**ATG32 (Autophagy-related protein 32) in Saccharomyces cerevisiae [P40458]**

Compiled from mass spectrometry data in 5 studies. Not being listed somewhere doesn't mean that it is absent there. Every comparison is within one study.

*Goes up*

- Saccharomyces cerevisiae chemostat cultures at dilution rate 0.2 per hour; nitrogen limitation (C/N 30) vs carbon limitation: 2.2× (n=2)
- Saccharomyces cerevisiae chemostat cultures at dilution rate 0.2 per hour; nitrogen limitation (C/N 50) vs carbon limitation: 2.4× (n=2)
- Saccharomyces cerevisiae chemostat cultures at dilution rate 0.2 per hour; nitrogen limitation (C/N 115) vs carbon limitation: 2.4× (n=2)
- whole cells of Saccharomyces cerevisiae strain BY4741; oleate vs glucose as carbon source: 2.2× (n=4)

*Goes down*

- Saccharomyces cerevisiae cells; 2 h recovery vs YPE growth, wild type: 2.3× (n=3)
- Saccharomyces cerevisiae BY4741 rrp6 deletion cells vs Saccharomyces cerevisiae BY4741 wild-type cells; rrp6 deletion vs wild type, both naive: 1.8× (n=4)

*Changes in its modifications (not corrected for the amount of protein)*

- S202 phosphorylation (P40458): Saccharomyces cerevisiae wild-type cells grown in synthetic dextrose complete medium; nitrogen starvation vs exponential growth, wild type: 2× higher (n=6)